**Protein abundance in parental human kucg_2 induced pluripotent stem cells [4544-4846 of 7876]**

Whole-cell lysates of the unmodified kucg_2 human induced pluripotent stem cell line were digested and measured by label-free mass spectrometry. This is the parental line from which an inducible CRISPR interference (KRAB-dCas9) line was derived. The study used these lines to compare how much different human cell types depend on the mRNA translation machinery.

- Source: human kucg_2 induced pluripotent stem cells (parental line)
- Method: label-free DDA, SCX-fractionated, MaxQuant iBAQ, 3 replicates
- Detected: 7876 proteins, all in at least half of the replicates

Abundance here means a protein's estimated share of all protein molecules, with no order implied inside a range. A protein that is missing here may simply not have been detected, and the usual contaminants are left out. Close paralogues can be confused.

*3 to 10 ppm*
- ABCC1, Multidrug resistance-associated protein 1
- ABHD16A, Phosphatidylserine lipase ABHD16A
- ABRAXAS1, BRCA1-A complex subunit Abraxas 1
- ACADSB, Short/branched chain specific acyl-CoA dehydrogenase, mitochondrial
- ACTN3, Alpha-actinin-3
- ACTR1B, Beta-centractin
- ACTR5, Actin-related protein 5
- AEBP2, Zinc finger protein AEBP2
- AKT1, RAC-alpha serine/threonine-protein kinase
- ALAD, Delta-aminolevulinic acid dehydratase
- ALKBH3, Alpha-ketoglutarate-dependent dioxygenase alkB homolog 3
- ANAPC10, Anaphase-promoting complex subunit 10
- ANKHD1, Ankyrin repeat and KH domain-containing protein 1
- ANKRD44, Serine/threonine-protein phosphatase 6 regulatory ankyrin repeat subunit B
- ANKS1A, Ankyrin repeat and SAM domain-containing protein 1A
- ARFRP1, ADP-ribosylation factor-related protein 1
- ARHGEF40, Rho guanine nucleotide exchange factor 40
- ARMC8, Armadillo repeat-containing protein 8
- AS3MT, Arsenite methyltransferase
- ASRGL1, Isoaspartyl peptidase/L-asparaginase
- ATF7, Cyclic AMP-dependent transcription factor ATF-7
- ATP2B1, Plasma membrane calcium-transporting ATPase 1
- ATRX, Transcriptional regulator ATRX
- AVL9, Late secretory pathway protein AVL9 homolog
- B4GALT4, Beta-1,4-galactosyltransferase 4
- BAZ2A, Bromodomain adjacent to zinc finger domain protein 2A
- BCL2L1, Bcl-2-like protein 1
- BCL7B, B-cell CLL/lymphoma 7 protein family member B
- BICD2, Protein bicaudal D homolog 2
- BLOC1S5, Biogenesis of lysosome-related organelles complex 1 subunit 5
- BUB1, Mitotic checkpoint serine/threonine-protein kinase BUB1
- C15orf40, UPF0235 protein C15orf40
- C1GALT1C1, C1GALT1-specific chaperone 1
- C1orf226, Uncharacterized protein C1orf226
- C2orf69, Mitochondrial protein C2orf69
- CASC3, Protein CASC3
- CCDC117, Coiled-coil domain-containing protein 117
- CCDC50, Coiled-coil domain-containing protein 50
- CCDC71L, Coiled-coil domain-containing protein 71L
- CCN2, CCN family member 2
- CD55, Complement decay-accelerating factor
- CDC25C, M-phase inducer phosphatase 3
- CDC42EP2, Cdc42 effector protein 2
- CDCA3, Cell division cycle-associated protein 3
- CDK5RAP1, Mitochondrial tRNA methylthiotransferase CDK5RAP1
- CDK8, Cyclin-dependent kinase 8
- CDKN2AIP, CDKN2A-interacting protein
- CENPU, Centromere protein U
- CEP95, Centrosomal protein of 95 kDa
- CETN3, Centrin-3
- CHD2, Chromodomain-helicase-DNA-binding protein 2
- CHMP4A, Charged multivesicular body protein 4a
- CHN1, N-chimaerin
- CLK1, Dual specificity protein kinase CLK1
- COL6A1, Collagen alpha-1(VI) chain
- COQ8B, Atypical kinase COQ8B, mitochondrial
- COQ9, Ubiquinone biosynthesis protein COQ9, mitochondrial
- COX19, Cytochrome c oxidase assembly protein COX19
- CSNK1D, Casein kinase I isoform delta
- CST3, Cystatin-C
- CYFIP2, Cytoplasmic FMR1-interacting protein 2
- DAGLB, Diacylglycerol lipase-beta
- DCAF1, DDB1- and CUL4-associated factor 1
- DCAF8, DDB1- and CUL4-associated factor 8
- DESI1, Desumoylating isopeptidase 1
- DIPK2A, Divergent protein kinase domain 2A
- DNAJC1, DnaJ homolog subfamily C member 1
- DNAL1, Dynein axonemal light chain 1
- DPCD, Protein DPCD
- DPH1, 2-(3-amino-3-carboxypropyl)histidine synthase subunit 1
- DPH6, Diphthine--ammonia ligase
- EHBP1, EH domain-binding protein 1
- EIF2AK1, Eukaryotic translation initiation factor 2-alpha kinase 1
- EIF2D, Eukaryotic translation initiation factor 2D
- ENDOG, Endonuclease G, mitochondrial
- EPB41L5, Band 4.1-like protein 5
- EPHA2, Ephrin type-A receptor 2
- ERAP1, Endoplasmic reticulum aminopeptidase 1
- ERGIC3, Endoplasmic reticulum-Golgi intermediate compartment protein 3
- ERMP1, Endoplasmic reticulum metallopeptidase 1
- ERVH48-1, Suppressyn
- ESS2, Splicing factor ESS-2 homolog
- EXT2, Exostosin-2
- FADS3, Fatty acid desaturase 3
- FAIM, Fas apoptotic inhibitory molecule 1
- FAM76A, Protein FAM76A
- FAM76B, Protein FAM76B
- FARS2, Phenylalanine--tRNA ligase, mitochondrial
- FASTKD5, FAST kinase domain-containing protein 5, mitochondrial
- FBXL12, F-box/LRR-repeat protein 12
- FGFR1, Fibroblast growth factor receptor 1
- FMNL2, Formin-like protein 2
- FNBP4, Formin-binding protein 4
- FUNDC1, FUN14 domain-containing protein 1
- GALNT3, Polypeptide N-acetylgalactosaminyltransferase 3
- GAMT, Guanidinoacetate N-methyltransferase
- GATB, Glutamyl-tRNA(Gln) amidotransferase subunit B, mitochondrial
- GDE1, Glycerophosphodiester phosphodiesterase 1
- GFER, FAD-linked sulfhydryl oxidase ALR
- GGPS1, Geranylgeranyl pyrophosphate synthase
- GNAI1, Guanine nucleotide-binding protein G(i) subunit alpha-1
- GOLGA4, Golgin subfamily A member 4
- GPAA1, GPI-anchor transamidase component GPAA1
- GPX7, Glutathione peroxidase 7
- GRAMD1A, Protein Aster-A
- GTF2H4, General transcription factor IIH subunit 4
- GTF3C6, General transcription factor 3C polypeptide 6
- GUK1, Guanylate kinase
- H1-6, Histone H1t
- HAUS8, HAUS augmin-like complex subunit 8
- HERC5, E3 ISG15--protein ligase HERC5
- HMCES, Abasic site processing protein HMCES
- HS1BP3, HCLS1-binding protein 3
- HUS1, Checkpoint protein HUS1
- HYCC1, Hyccin
- IKBKG, NF-kappa-B essential modulator
- ITCH, E3 ubiquitin-protein ligase Itchy homolog
- JAK1, Tyrosine-protein kinase JAK1
- JMJD1C, Probable JmjC domain-containing histone demethylation protein 2C
- JUND, Transcription factor JunD
- KAT8, Histone acetyltransferase KAT8
- KATNA1, Katanin p60 ATPase-containing subunit A1
- KDM2A, Lysine-specific demethylase 2A
- KYAT1, Kynurenine--oxoglutarate transaminase 1
- L3HYPDH, Trans-3-hydroxy-L-proline dehydratase
- LAMB2, Laminin subunit beta-2
- LARP7, La-related protein 7
- LMBR1, Limb region 1 protein homolog
- LMO4, LIM domain transcription factor LMO4
- MAD2L1BP, MAD2L1-binding protein
- MCCC1, Methylcrotonoyl-CoA carboxylase subunit alpha, mitochondrial
- ME1, NADP-dependent malic enzyme
- MED1, Mediator of RNA polymerase II transcription subunit 1
- MED31, Mediator of RNA polymerase II transcription subunit 31
- MELK, Maternal embryonic leucine zipper kinase
- METTL17, Ribosome assembly protein METTL17, mitochondrial
- METTL21A, Protein N-lysine methyltransferase METTL21A
- MEX3C, RNA-binding E3 ubiquitin-protein ligase MEX3C
- MIA2, Melanoma inhibitory activity protein 2
- MICU2, Calcium uptake protein 2, mitochondrial
- MLKL, Mixed lineage kinase domain-like protein
- MOB3B, MOB kinase activator 3B
- MPHOSPH8, M-phase phosphoprotein 8
- MPLKIP, M-phase-specific PLK1-interacting protein
- MPP2, MAGUK p55 subfamily member 2
- MRNIP, MRN complex-interacting protein
- MSH3, DNA mismatch repair protein Msh3
- MTFR1L, Mitochondrial fission regulator 1-like
- MTG2, Mitochondrial ribosome-associated GTPase 2
- MTMR14, Phosphatidylinositol-3,5-bisphosphate 3-phosphatase MTMR14
- MTRF1, Peptide chain release factor 1, mitochondrial
- MYO18A, Unconventional myosin-XVIIIa
- N4BP2, NEDD4-binding protein 2
- NABP2, SOSS complex subunit B1
- NADK, NAD kinase
- NADSYN1, Glutamine-dependent NAD(+) synthetase
- NAGA, Alpha-N-acetylgalactosaminidase
- NCOA4, Nuclear receptor coactivator 4
- NECAP2, Adaptin ear-binding coat-associated protein 2
- NECTIN1, Nectin-1
- NEDD4, E3 ubiquitin-protein ligase NEDD4
- NEDD4L, E3 ubiquitin-protein ligase NEDD4-like
- NEK9, Serine/threonine-protein kinase Nek9
- NFXL1, NF-X1-type zinc finger protein NFXL1
- NOL12, Nucleolar protein 12
- NPC1, NPC intracellular cholesterol transporter 1
- NT5C3A, Cytosolic 5'-nucleotidase 3A
- NUFIP1, FMR1-interacting protein NUFIP1
- OBI1, ORC ubiquitin ligase 1
- OTUB2, Ubiquitin thioesterase OTUB2
- PAIP2B, Polyadenylate-binding protein-interacting protein 2B
- PANK4, 4'-phosphopantetheine phosphatase
- PCBD2, Pterin-4-alpha-carbinolamine dehydratase 2
- PDE5A, cGMP-specific 3',5'-cyclic phosphodiesterase
- PDF, Peptide deformylase, mitochondrial
- PDK1, [Pyruvate dehydrogenase (acetyl-transferring)] kinase isozyme 1, mitochondrial
- PEG10, Retrotransposon-derived protein PEG10
- PET117, Protein PET117 homolog, mitochondrial
- PEX11B, Peroxisomal membrane protein 11B
- PEX7, Peroxisomal targeting signal 2 receptor
- PGGT1B, Geranylgeranyl transferase type-1 subunit beta
- PGPEP1, Pyroglutamyl-peptidase 1
- PIP4P1, Type 1 phosphatidylinositol 4,5-bisphosphate 4-phosphatase
- PJA2, E3 ubiquitin-protein ligase Praja-2
- PKMYT1, Membrane-associated tyrosine- and threonine-specific cdc2-inhibitory kinase
- PKNOX1, Homeobox protein PKNOX1
- PLEKHO2, Pleckstrin homology domain-containing family O member 2
- PLGRKT, Plasminogen receptor (KT)
- PLPP1, Phospholipid phosphatase 1
- PLTP, Phospholipid transfer protein
- PMEL, Melanocyte protein PMEL
- POGLUT3, Protein O-glucosyltransferase 3
- POLE2, DNA polymerase epsilon subunit 2
- POLR3C, DNA-directed RNA polymerase III subunit RPC3
- POLR3K, DNA-directed RNA polymerase III subunit RPC10
- PPFIBP1, Liprin-beta-1
- PPM1F, Protein phosphatase 1F
- PPOX, Protoporphyrinogen oxidase
- PPP1R9B, Neurabin-2
- PRKAA2, 5'-AMP-activated protein kinase catalytic subunit alpha-2
- PRSS8, Prostasin
- PRTFDC1, Phosphoribosyltransferase domain-containing protein 1
- PRUNE1, Exopolyphosphatase PRUNE1
- PSEN1, Presenilin-1
- PTPRZ1, Receptor-type tyrosine-protein phosphatase zeta
- QSER1, Glutamine and serine-rich protein 1
- R3HCC1L, Coiled-coil domain-containing protein R3HCC1L
- RAB15, Ras-related protein Rab-15
- RAB25, Ras-related protein Rab-25
- RAB31, Ras-related protein Rab-31
- RAD51AP1, RAD51-associated protein 1
- RCOR1, REST corepressor 1
- REEP4, Receptor expression-enhancing protein 4
- RFT1, Man(5)GlcNAc(2)-PP-dolichol translocation protein RFT1
- RING1, E3 ubiquitin-protein ligase RING1
- RIOX2, Ribosomal oxygenase 2
- RNF10, E3 ubiquitin-protein ligase RNF10
- RNF220, E3 ubiquitin-protein ligase RNF220
- RPRD2, Regulation of nuclear pre-mRNA domain-containing protein 2
- RPUSD4, Pseudouridylate synthase RPUSD4, mitochondrial
- RRP8, Ribosomal RNA-processing protein 8
- RTF2, Replication termination factor 2
- RUNX1T1, Protein CBFA2T1
- SAMD1, Sterile alpha motif domain-containing protein 1
- SDE2, Splicing regulator SDE2
- SELENBP1, Methanethiol oxidase
- SENP8, Sentrin-specific protease 8
- SFXN2, Sideroflexin-2
- SIRT5, NAD-dependent protein deacylase sirtuin-5, mitochondrial
- SLC25A20, Mitochondrial carnitine/acylcarnitine carrier protein
- SLC27A2, Long-chain fatty acid transport protein 2
- SLC35F2, Solute carrier family 35 member F2
- SLC37A4, Glucose-6-phosphate exchanger SLC37A4
- SLC7A6, Y+L amino acid transporter 2
- SMC6, Structural maintenance of chromosomes protein 6
- SMG9, Nonsense-mediated mRNA decay factor SMG9
- SNTB1, Beta-1-syntrophin
- SNUPN, Snurportin-1
- SNX33, Sorting nexin-33
- SORBS2, Sorbin and SH3 domain-containing protein 2
- SPATA33, Spermatogenesis-associated protein 33
- SPG21, Maspardin
- SPINDOC, Spindlin interactor and repressor of chromatin-binding protein
- SRC, Proto-oncogene tyrosine-protein kinase Src
- SREK1IP1, Protein SREK1IP1
- SRXN1, Sulfiredoxin-1
- SSH3, Protein phosphatase Slingshot homolog 3
- STAG1, Cohesin subunit SA-1
- STXBP4, Syntaxin-binding protein 4
- STXBP6, Syntaxin-binding protein 6
- SYT2, Synaptotagmin-2
- SYVN1, E3 ubiquitin-protein ligase synoviolin
- TAF12, Transcription initiation factor TFIID subunit 12
- TAF5, Transcription initiation factor TFIID subunit 5
- TCEAL8, Transcription elongation factor A protein-like 8
- TEAD2, Transcriptional enhancer factor TEF-4
- TLK2, Serine/threonine-protein kinase tousled-like 2
- TLN2, Talin-2
- TNIK, TRAF2 and NCK-interacting protein kinase
- TOR1AIP2, Torsin-1A-interacting protein 2
- TP53BP2, Apoptosis-stimulating of p53 protein 2
- TPGS2, Tubulin polyglutamylase complex subunit 2
- TRABD, TraB domain-containing protein
- TRDMT1, tRNA (cytosine(38)-C(5))-methyltransferase
- TRIM26, Tripartite motif-containing protein 26
- TRPT1, tRNA 2'-phosphotransferase 1
- TSC2, Tuberin
- TSC22D1, TSC22 domain family protein 1
- TSPAN9, Tetraspanin-9
- TSPYL1, Testis-specific Y-encoded-like protein 1
- TSPYL5, Testis-specific Y-encoded-like protein 5
- TSSC4, U5 small nuclear ribonucleoprotein TSSC4
- TTC38, Tetratricopeptide repeat protein 38
- TUT1, Speckle targeted PIP5K1A-regulated poly(A) polymerase
- TVP23C/TVP23B, Golgi apparatus membrane protein TVP23 homolog C
- UBE3C, Ubiquitin-protein ligase E3C
- UBR2, E3 ubiquitin-protein ligase UBR2
- UBTD1, Ubiquitin domain-containing protein 1
- UQCC4, Ubiquinol-cytochrome c reductase complex assembly factor 4
- UQCC6, Ubiquinol-cytochrome c reductase complex assembly factor 6
- URI1, Unconventional prefoldin RPB5 interactor 1
- USP19, Ubiquitin carboxyl-terminal hydrolase 19
- VAMP4, Vesicle-associated membrane protein 4
- VMA22, Vacuolar ATPase assembly protein VMA22
- VPS36, Vacuolar protein-sorting-associated protein 36
- VRK2, Serine/threonine-protein kinase VRK2
- WDR24, GATOR2 complex protein WDR24
- WDR41, WD repeat-containing protein 41
- WDR6, tRNA (34-2'-O)-methyltransferase regulator WDR6
- WIZ, Protein Wiz
- XPC, DNA repair protein complementing XP-C cells
- YIPF6, Protein YIPF6
- ZCCHC9, Zinc finger CCHC domain-containing protein 9
- ZFP3, Zinc finger protein 3 homolog
- ZFP36L2, mRNA decay activator protein ZFP36L2
- ZFP82, Zinc finger protein 82 homolog
- ZMAT4, Zinc finger matrin-type protein 4
- ZNF121, Zinc finger protein 121
- ZNF384, Zinc finger protein 384
- ZNF451, E3 SUMO-protein ligase ZNF451
- ZNF581, Zinc finger protein 581
- ZNF687, Zinc finger protein 687
- ZSCAN10, Zinc finger and SCAN domain-containing protein 10